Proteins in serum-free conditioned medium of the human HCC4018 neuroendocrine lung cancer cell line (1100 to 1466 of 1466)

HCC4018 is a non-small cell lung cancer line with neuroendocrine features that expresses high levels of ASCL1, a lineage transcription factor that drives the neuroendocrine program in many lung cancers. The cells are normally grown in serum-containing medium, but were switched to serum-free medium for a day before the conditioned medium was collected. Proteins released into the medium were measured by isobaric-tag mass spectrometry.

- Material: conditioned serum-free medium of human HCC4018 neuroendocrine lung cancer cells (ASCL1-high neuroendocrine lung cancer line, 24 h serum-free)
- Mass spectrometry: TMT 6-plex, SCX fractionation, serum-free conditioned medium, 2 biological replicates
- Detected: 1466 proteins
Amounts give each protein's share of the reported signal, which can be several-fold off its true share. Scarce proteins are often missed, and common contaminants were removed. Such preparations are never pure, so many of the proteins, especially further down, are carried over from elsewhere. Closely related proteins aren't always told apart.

gene	name	share (ppm)	found in
LSM6	U6 snRNA-associated Sm-like protein LSm6	140	2/2
LSM8	U6 snRNA-associated Sm-like protein LSm8	140	2/2
C21orf33	ES1 protein homolog, mitochondrial	140	2/2
KRT19	Keratin, type I cytoskeletal 19	140	2/2
TFG	Protein TFG	140	2/2
ABCF1	ATP-binding cassette sub-family F member 1	140	2/2
SEZ6L	Seizure 6-like protein	140	2/2
ITM2B	Integral membrane protein 2B	140	2/2
DARS	Aspartyl-tRNA synthetase, cytoplasmic	140	2/2
FKBP1A	Peptidyl-prolyl cis-trans isomerase FKBP1A	140	2/2
PDXP	Chronophin	140	2/2
UCHL5	Ubiquitin carboxyl-terminal hydrolase isozyme L5	140	2/2
ACO2	Aconitate hydratase, mitochondrial	140	2/2
RPL27A	Large ribosomal subunit protein uL15	140	2/2
REXO2	Oligoribonuclease, mitochondrial	140	2/2
RPL18A	Large ribosomal subunit protein eL20	140	2/2
EIF6	Eukaryotic translation initiation factor 6	140	2/2
UBE2D2	Ubiquitin-conjugating enzyme E2 D2	140	2/2
UBQLN1	Ubiquilin-1	140	2/2
DDX49	Probable ATP-dependent RNA helicase DDX49	140	2/2
DKC1	H/ACA ribonucleoprotein complex subunit DKC1	140	2/2
IPI:IPI00807428.1	Putative uncharacterized protein	140	2/2
CD44	CD44 antigen	140	2/2
ITGA6	Integrin alpha-6	140	2/2
BTF3	Transcription factor BTF3	130	2/2
PITPNA	Phosphatidylinositol transfer protein alpha isoform	130	2/2
STC1	Stanniocalcin-1	130	2/2
ELAVL1	ELAV-like protein 1	130	2/2
FARSA	Phenylalanine--tRNA ligase alpha subunit	130	2/2
PAK2	Serine/threonine-protein kinase PAK 2	130	2/2
IPO9	Importin-9	130	2/2
FEN1	Flap endonuclease 1	130	2/2
SUPT5H	Transcription elongation factor SPT5	130	2/2
PCBD1	Pterin-4-alpha-carbinolamine dehydratase	130	2/2
BUD31	Protein BUD31 homolog	130	2/2
PPIE	Peptidyl-prolyl cis-trans isomerase E	130	2/2
VAT1	Synaptic vesicle membrane protein VAT-1 homolog	130	2/2
PPP1R7	Protein phosphatase 1 regulatory subunit 7	130	2/2
UBE2S	Ubiquitin-conjugating enzyme E2 S	130	2/2
CTBP2	C-terminal-binding protein 2	130	2/2
BAIAP2L1	BAR/IMD domain-containing adapter protein 2-like 1	130	2/2
LIN7C	Protein lin-7 homolog C	130	2/2
CDC42	Cell division control protein 42 homolog	130	2/2
MMP15	Matrix metalloproteinase-15	130	2/2
IMPAD1	Inositol monophosphatase 3	130	2/2
EFNB1	Ephrin-B1	130	2/2
TJP2	Tight junction protein 2	130	2/2
IPI:IPI00022082.7	Septin-8	130	2/2
CSTB	Cystatin-B	130	2/2
VTA1	Vacuolar protein sorting-associated protein VTA1 homolog	130	2/2
TAF15	TATA-binding protein-associated factor 2N	130	2/2
SFRP1	Secreted frizzled-related protein 1	130	2/2
SH3GLB2	Endophilin-B2	120	2/2
MTA2	Metastasis-associated protein MTA2	120	2/2
FUS	RNA-binding protein FUS	120	2/2
MAT2A	S-adenosylmethionine synthase isoform type-2	120	2/2
AEBP1	Adipocyte enhancer-binding protein 1	120	2/2
EPDR1	Mammalian ependymin-related protein 1	120	2/2
CUL5	Cullin-5	120	2/2
COPG	Coatomer subunit gamma	120	2/2
FLJ10357	Protein SOLO	120	2/2
CD59	CD59 glycoprotein	120	2/2
GNAI1	Guanine nucleotide-binding protein G(i) subunit alpha-1	120	2/2
ANXA6	Annexin A6	120	2/2
TXNDC17	Thioredoxin domain-containing protein 17	120	2/2
CCDC72	Coiled-coil domain-containing protein 72	120	2/2
TUBB2B	Tubulin beta-2B chain	120	2/2
PFDN6	Prefoldin subunit 6	120	2/2
RPL36A/HNRNPH2	Large ribosomal subunit protein eL42	120	2/2
UFC1	Ubiquitin-fold modifier-conjugating enzyme 1	120	2/2
GPC4	Glypican-4	120	2/2
NAGLU	Alpha-N-acetylglucosaminidase	120	2/2
KIF5B	Kinesin-1 heavy chain	120	2/2
TSN	Translin	120	2/2
LRG1	Leucine-rich alpha-2-glycoprotein	120	2/2
GORASP2	Golgi reassembly-stacking protein 2	120	2/2
AP2A1	AP-2 complex subunit alpha-1	120	2/2
ABHD14B	Putative protein-lysine deacylase ABHD14B	120	2/2
GABARAP	Gamma-aminobutyric acid receptor-associated protein	120	2/2
PLXNA1	Plexin-A1	110	2/2
BUB3	Mitotic checkpoint protein BUB3	110	2/2
PYGB	Glycogen phosphorylase, brain form	110	2/2
RPS15	Small ribosomal subunit protein uS19	110	2/2
MCM4	DNA replication licensing factor MCM4	110	2/2
CARHSP1	Calcium-regulated heat-stable protein 1	110	2/2
KIAA1967	Protein KIAA1967	110	2/2
NIF3L1	NIF3-like protein 1	110	2/2
COL14A1	Collagen alpha-1(XIV) chain	110	2/2
PPM1A	Protein phosphatase 1A	110	2/2
NRBP1	Nuclear receptor-binding protein	110	2/2
CCDC6	Coiled-coil domain-containing protein 6	110	2/2
MMP10	Stromelysin-2	110	2/2
DHX15	ATP-dependent RNA helicase DHX15	110	2/2
MFAP4	Microfibril-associated glycoprotein 4	110	2/2
NT5DC1	5'-nucleotidase domain-containing protein 1	110	2/2
EIF3M	Eukaryotic translation initiation factor 3 subunit M	110	2/2
FMOD	Fibromodulin	110	2/2
ATP6V1G1	V-type proton ATPase subunit G 1	110	2/2
FKBP9	Peptidyl-prolyl cis-trans isomerase FKBP9	110	2/2
PDCL3	Phosducin-like protein 3	110	2/2
DDX42	ATP-dependent RNA helicase DDX42	110	2/2
NDRG3	Protein NDRG3	110	2/2
ADAM15	Disintegrin and metalloproteinase domain-containing protein 15	110	2/2
HMGN1	Non-histone chromosomal protein HMG-14	110	2/2
ACP2	Lysosomal acid phosphatase	110	2/2
SEPHS1	Selenide, water dikinase 1	110	2/2
AXL	Tyrosine-protein kinase receptor UFO	110	2/2
DLL1	Delta-like protein 1	110	2/2
LASP1	LIM and SH3 domain protein 1	100	2/2
AIDA	Axin interactor, dorsalization-associated protein	100	2/2
LAD1	Ladinin-1	100	2/2
DCUN1D1	DCN1-like protein 1	100	2/2
COPS8	COP9 signalosome complex subunit 8	100	2/2
NT5C	5'(3')-deoxyribonucleotidase, cytosolic type	100	2/2
RWDD1	RWD domain-containing protein 1	100	2/2
COPA	Coatomer subunit alpha	100	2/2
LSM4	U6 snRNA-associated Sm-like protein LSm4	100	2/2
TOLLIP	Toll-interacting protein	100	2/2
DNM1L	Dynamin-1-like protein	100	2/2
B3GNT5	Lactosylceramide 1,3-N-acetyl-beta-D-glucosaminyltransferase	100	2/2
HK1	Hexokinase-1	100	2/2
AASDHPPT	L-aminoadipate-semialdehyde dehydrogenase-phosphopantetheinyl transferase	100	2/2
B3GNT2	N-acetyllactosaminide beta-1,3-N-acetylglucosaminyltransferase 2	99	2/2
DLL3	Delta-like protein 3	99	2/2
CDH6	Cadherin-6	98	2/2
LRRFIP1	Leucine-rich repeat flightless-interacting protein 1	98	2/2
ARHGAP1	Rho GTPase-activating protein 1	98	2/2
MFAP2	Microfibrillar-associated protein 2	98	2/2
NSUN2	RNA cytosine C(5)-methyltransferase NSUN2	98	2/2
HSPA4L	Heat shock 70 kDa protein 4L	97	2/2
PAFAH1B3	Platelet-activating factor acetylhydrolase IB subunit alpha1	97	2/2
SEMA7A	Semaphorin-7A	97	2/2
ADAM22	Disintegrin and metalloproteinase domain-containing protein 22	96	2/2
RHOA	Transforming protein RhoA	96	2/2
METAP2	Methionine aminopeptidase 2	96	2/2
MIF	Macrophage migration inhibitory factor	95	2/2
PSMB2	Proteasome subunit beta type-2	95	2/2
SNX6	Sorting nexin-6	94	2/2
CPSF7	Cleavage and polyadenylation specificity factor subunit 7	93	2/2
ACP1	Low molecular weight phosphotyrosine protein phosphatase	93	2/2
GMPR2	GMP reductase 2	93	2/2
COPE	Coatomer subunit epsilon	92	2/2
COPS5	COP9 signalosome complex subunit 5	92	2/2
EPHB2	Ephrin type-B receptor 2	92	2/2
CTNND1	Catenin delta-1	91	2/2
MAPRE3	Microtubule-associated protein RP/EB family member 3	91	2/2
TRA2A	Transformer-2 protein homolog alpha	91	2/2
CRYZ	Quinone oxidoreductase	90	2/2
CIRBP	Cold-inducible RNA-binding protein	90	2/2
PRODH2	Hydroxyproline dehydrogenase	90	2/2
RPS27	Small ribosomal subunit protein eS27	90	2/2
C1QBP	Complement component 1 Q subcomponent-binding protein, mitochondrial	89	2/2
PDCD5	Programmed cell death protein 5	89	2/2
HSPB11	Heat shock protein beta-11	89	2/2
SNRPB	Small nuclear ribonucleoprotein-associated proteins B and B'	88	2/2
CD47	Leukocyte surface antigen CD47	88	2/2
PSMF1	Proteasome inhibitor PI31 subunit	88	2/2
C11orf58	Small acidic protein	88	2/2
PCOLCE	Procollagen C-endopeptidase enhancer 1	88	2/2
STK24	Serine/threonine-protein kinase 24	88	2/2
XPO1	Exportin-1	88	2/2
PURB	Transcriptional regulator protein Pur-beta	88	2/2
ADAM17	Disintegrin and metalloproteinase domain-containing protein 17	88	2/2
QARS	cDNA FLJ75085, highly similar to Homo sapiens glutaminyl-tRNA synthetase (QARS), mRNA	87	2/2
EIF3K	Eukaryotic translation initiation factor 3 subunit K	87	2/2
AAMP	Angio-associated migratory cell protein	86	2/2
RPS4X	Small ribosomal subunit protein eS4, X isoform	85	2/2
TMOD3	Tropomodulin-3	84	2/2
GTF2F2	General transcription factor IIF subunit 2	84	2/2
DLG1	Disks large homolog 1	84	2/2
PDHA1	Pyruvate dehydrogenase E1 component subunit alpha, somatic form, mitochondrial	84	2/2
CTNNA1	Catenin alpha-1	84	2/2
DCI	3,2-trans-enoyl-CoA isomerase, mitochondrial	83	2/2
FN3KRP	Ketosamine-3-kinase	83	2/2
CDK4	Cyclin-dependent kinase 4	83	2/2
WBP11	WW domain-binding protein 11	82	2/2
MTDH	Protein LYRIC	81	2/2
UBA3	NEDD8-activating enzyme E1 catalytic subunit	81	2/2
PRPF4	U4/U6 small nuclear ribonucleoprotein Prp4	81	2/2
NPNT	Nephronectin	80	2/2
RP2	Protein XRP2	79	2/2
EPS15L1	Epidermal growth factor receptor substrate 15-like 1	78	2/2
ANP32E	Acidic leucine-rich nuclear phosphoprotein 32 family member E	78	2/2
VLDLR	Very low-density lipoprotein receptor	78	2/2
WBP2	WW domain-binding protein 2	78	2/2
IGFBP6	Insulin-like growth factor-binding protein 6	78	2/2
HDLBP	Vigilin	78	2/2
RCC1	Regulator of chromosome condensation	77	2/2
DKFZp686O24166	Putative uncharacterized protein DKFZp686I21167	76	2/2
ERH	Enhancer of rudimentary homolog	76	2/2
UBQLN4	Ubiquilin-4	76	2/2
RHOB	Rho-related GTP-binding protein RhoB	76	2/2
MRI1	Methylthioribose-1-phosphate isomerase	75	2/2
PAF1	RNA polymerase II-associated factor 1 homolog	75	2/2
HGS	Hepatocyte growth factor-regulated tyrosine kinase substrate	75	2/2
LYPLA2	Acyl-protein thioesterase 2	73	2/2
USP7	Ubiquitin carboxyl-terminal hydrolase 7	73	2/2
CHRDL1	Chordin-like protein 1	73	2/2
ATP1A2	Sodium/potassium-transporting ATPase subunit alpha-2	73	2/2
C21orf59	Uncharacterized protein C21orf59	73	2/2
SNX2	Sorting nexin-2	72	2/2
DYNC1LI2	Cytoplasmic dynein 1 light intermediate chain 2	72	2/2
RSU1	Ras suppressor protein 1	71	2/2
PROSC	Proline synthetase co-transcribed bacterial homolog protein	71	2/2
DYNC1H1	Cytoplasmic dynein 1 heavy chain 1	70	2/2
CHMP5	Charged multivesicular body protein 5	69	2/2
DDX21	Nucleolar RNA helicase 2	69	2/2
UBR7	Putative E3 ubiquitin-protein ligase UBR7	68	2/2
EPRS	Bifunctional aminoacyl-tRNA synthetase	68	2/2
IDE	Insulin-degrading enzyme	68	2/2
ADAMTSL4	ADAMTS-like protein 4	67	2/2
PDLIM4	PDZ and LIM domain protein 4	67	2/2
SMARCE1	SWI/SNF-related matrix-associated actin-dependent regulator of chromatin subfamily E member 1	66	2/2
HAT1	Histone acetyltransferase type B catalytic subunit	66	2/2
IPI:IPI00883655.1	Dihydropyrimidinase-like 2 long form	66	2/2
PAK1	Serine/threonine-protein kinase PAK 1	66	2/2
MAGOHB	Protein mago nashi homolog 2	66	2/2
COPS2	COP9 signalosome complex subunit 2	66	2/2
SDK1	Protein sidekick-1	66	2/2
DTD1/HARS2	D-aminoacyl-tRNA deacylase 1	66	2/2
DNER	Delta and Notch-like epidermal growth factor-related receptor	65	2/2
PGRMC1	Membrane-associated progesterone receptor component 1	64	2/2
PPA2	Inorganic pyrophosphatase 2, mitochondrial	64	2/2
PDLIM5	PDZ and LIM domain protein 5	64	2/2
FSTL3	Follistatin-related protein 3	63	2/2
EIF3E	Eukaryotic translation initiation factor 3 subunit E	63	2/2
LSM12	Protein LSM12	63	2/2
PDXK	Pyridoxal kinase	62	2/2
RBM3	RNA-binding protein 3	62	2/2
SCRN1	Secernin-1	62	2/2
ABCE1	ATP-binding cassette sub-family E member 1	62	2/2
HDHD2	Haloacid dehalogenase-like hydrolase domain-containing protein 2	62	2/2
MAP1LC3A	Microtubule-associated protein 1 light chain 3 alpha	61	2/2
TMED4	Transmembrane emp24 domain-containing protein 4	61	2/2
UBXN1	UBX domain-containing protein 1	61	2/2
CALD1	Caldesmon	61	2/2
FIP1L1	Pre-mRNA 3'-end-processing factor FIP1	61	2/2
PEA15	Astrocytic phosphoprotein PEA-15	60	2/2
SLC39A6	Zinc transporter ZIP6	60	2/2
PDGFRL	Platelet-derived growth factor receptor-like protein	60	2/2
SNCA	Alpha-synuclein	59	2/2
LOC643287	similar to prothymosin alpha	59	2/2
BRCC3	Lys-63-specific deubiquitinase BRCC36	59	2/2
TXLNA	Alpha-taxilin	58	2/2
FNBP1L	Formin-binding protein 1-like	58	2/2
TPPP3	Tubulin polymerization-promoting protein family member 3	58	2/2
SEMA4C	Semaphorin-4C	58	2/2
MESDC2	Mesoderm development candidate 2	58	2/2
SPRYD3	SPRY domain-containing protein 3	58	2/2
IPO5	Importin-5	57	2/2
KIAA0494	EF-hand domain-containing protein KIAA0494	57	2/2
TCEAL5	Transcription elongation factor A protein-like 5	57	2/2
EIF3L	Eukaryotic translation initiation factor 3 subunit L	57	2/2
POLR2E	DNA-directed RNA polymerases I, II, and III subunit RPABC1	56	2/2
MAP2K1	Dual specificity mitogen-activated protein kinase kinase 1	56	2/2
STK33	Serine/threonine-protein kinase 33	55	2/2
HMBS	Porphobilinogen deaminase	55	2/2
SNRNP200	U5 small nuclear ribonucleoprotein 200 kDa helicase	55	2/2
CFL2	Cofilin-2	55	2/2
SMAP1	Stromal membrane-associated protein 1	54	2/2
M6PRBP1	Mannose-6-phosphate receptor-binding protein 1	54	2/2
NPTN	Neuroplastin	54	2/2
DAZAP1	DAZ-associated protein 1	53	2/2
COPZ1	Coatomer subunit zeta-1	53	2/2
OPA1	Dynamin-like GTPase OPA1, mitochondrial	53	2/2
ANKMY2	Ankyrin repeat and MYND domain-containing protein 2	52	2/2
DNAJC9	DnaJ homolog subfamily C member 9	51	2/2
RPS20	Small ribosomal subunit protein uS10	51	2/2
STAMBP	STAM-binding protein	51	2/2
DCTPP1	dCTP pyrophosphatase 1	51	2/2
CLEC3B	Tetranectin	51	2/2
UBTF	Nucleolar transcription factor 1	50	2/2
RAD21	Double-strand-break repair protein rad21 homolog	50	2/2
RANBP3	Ran-binding protein 3	50	2/2
PSMD10	26S proteasome non-ATPase regulatory subunit 10	50	2/2
KIF5C	Kinesin heavy chain isoform 5C	49	2/2
SPP1	Osteopontin	49	2/2
UFM1	Ubiquitin-fold modifier 1	49	2/2
PSMD6	26S proteasome non-ATPase regulatory subunit 6	49	2/2
NLGN1	Neuroligin-1	48	2/2
CD3EAP	DNA-directed RNA polymerase I subunit RPA34	47	2/2
LOC100131813	similar to hCG2041218	47	2/2
JAM3	Junctional adhesion molecule C	46	2/2
SKP1	S-phase kinase-associated protein 1	46	2/2
PCSK1N	ProSAAS	46	2/2
UGCGL1	UDP-glucose:glycoprotein glucosyltransferase 1	45	2/2
COL4A6	Collagen alpha-6(IV) chain	45	2/2
TCEB3	elongin A	45	2/2
MINPP1	Multiple inositol polyphosphate phosphatase 1	45	2/2
L1CAM	Neural cell adhesion molecule L1	45	2/2
NIT2	Omega-amidase NIT2	45	2/2
C2orf79	Uncharacterized protein C2orf79	44	2/2
CNPY2	Protein canopy homolog 2	44	2/2
VPS25	Vacuolar protein-sorting-associated protein 25	44	2/2
THBS3	Thrombospondin-3	43	2/2
FURIN	Furin	43	2/2
C12orf5	Probable fructose-2,6-bisphosphatase TIGAR	42	2/2
CNN2	Calponin-2	42	2/2
ETFA	Electron transfer flavoprotein subunit alpha, mitochondrial	42	2/2
HINT1	Adenosine 5'-monophosphoramidase HINT1	40	2/2
RRP15	RRP15-like protein	40	2/2
C19orf43	Uncharacterized protein C19orf43	39	2/2
LIPG	Endothelial lipase	39	2/2
EIF2S2	Eukaryotic translation initiation factor 2 subunit 2	39	2/2
RPN1	Dolichyl-diphosphooligosaccharide--protein glycosyltransferase subunit 1	38	2/2
MAPKSP1	Mitogen-activated protein kinase scaffold protein 1	38	2/2
STXBP2	Syntaxin-binding protein 2	38	2/2
VPS28	Vacuolar protein sorting-associated protein 28 homolog	38	2/2
PRKDC	DNA-dependent protein kinase catalytic subunit	37	2/2
NECAP2	Adaptin ear-binding coat-associated protein 2	37	2/2
PSMB3	Proteasome subunit beta type-3	36	2/2
NPTXR	Neuronal pentraxin receptor	36	2/2
NID2	Nidogen-2	36	2/2
PPP1R14B	Protein phosphatase 1 regulatory subunit 14B	36	2/2
ARPC5	Actin-related protein 2/3 complex subunit 5	36	2/2
P4HA1	Prolyl 4-hydroxylase subunit alpha-1	35	2/2
RPA3	Replication protein A 14 kDa subunit	35	2/2
XPNPEP1	Xaa-Pro aminopeptidase 1	34	2/2
IPI:IPI00550731.2	Putative uncharacterized protein	33	2/2
DCHS1	Protocadherin-16	33	2/2
ANGPTL4	Angiopoietin-related protein 4	33	2/2
PSMB4	Proteasome subunit beta type-4	33	2/2
RBM10	Putative uncharacterized protein DKFZp686E2459	32	2/2
NRXN1	Neurexin-1-alpha	30	2/2
SDC1	Syndecan-1	29	2/2
NCOA5	Nuclear receptor coactivator 5	29	2/2
CD81	CD81 antigen	29	2/2
OS9	Protein OS-9	28	2/2
PWP1	Periodic tryptophan protein 1 homolog	28	2/2
TUBB6	Tubulin beta-6 chain	27	2/2
CDH13	Cadherin-13	27	2/2
GAMT	Guanidinoacetate N-methyltransferase	26	2/2
SAA1/SAA2	Serum amyloid A-1 protein	26	2/2
PPP4R1	Serine/threonine-protein phosphatase 4 regulatory subunit 1	26	2/2
TGM2	Protein-glutamine gamma-glutamyltransferase 2	25	2/2
LANCL1	Glutathione S-transferase LANCL1	25	2/2
RPS5	Small ribosomal subunit protein uS7	23	2/2
DHX38	Pre-mRNA-splicing factor ATP-dependent RNA helicase PRP16	23	2/2
C1orf144	UPF0485 protein C1orf144	23	2/2
DNAH2	Dynein axonemal heavy chain 2	23	2/2
EFNA5	Ephrin-A5	22	2/2
IPI:IPI00910585.1	cDNA FLJ51241, highly similar to Nidogen-1	22	2/2
RPLP1	Large ribosomal subunit protein P1	21	2/2
EPS15	Epidermal growth factor receptor substrate 15	21	2/2
IPI:IPI00911047.1	cDNA FLJ58131, highly similar to Secretogranin-1	20	2/2
PAFAH1B2	Platelet-activating factor acetylhydrolase IB subunit alpha2	20	2/2
PTPLAD1	Protein tyrosine phosphatase-like protein PTPLAD1	19	2/2
IPI:IPI00383754.1	Tryptophanyl-tRNA synthetase	18	2/2
GPR126	Probable G-protein coupled receptor 126	18	2/2
HNRNPUL2	Heterogeneous nuclear ribonucleoprotein U-like protein 2	17	2/2
TTYH3	Protein tweety homolog 3	17	2/2
KPNA3	Importin subunit alpha-4	16	2/2
CDKN2A	Cyclin-dependent kinase inhibitor	15	2/2
PURA	Transcriptional activator protein Pur-alpha	15	2/2
RAB3IP	Rab-3A-interacting protein	14	2/2
HN1L	Hematological and neurological expressed 1-like protein	13	2/2
GPS1	COP9 signalosome complex subunit 1	12	2/2
NT5E	5'-nucleotidase	12	2/2
PTPRG	Receptor-type tyrosine-protein phosphatase gamma	12	2/2
LAMB2	Laminin subunit beta-2	11	2/2
ATP6AP1	V-type proton ATPase subunit S1	11	2/2
EXOSC5	Exosome complex component RRP46	10	2/2
PICALM	Phosphatidylinositol-binding clathrin assembly protein	9.5	2/2
PFAS	Phosphoribosylformylglycinamidine synthase	7	2/2
RPL10P16	similar to QM protein isoform 1	5.8	2/2
HUWE1	E3 ubiquitin-protein ligase HUWE1	3.5	1/2
POLDIP2	Polymerase delta-interacting protein 2	2.8	2/2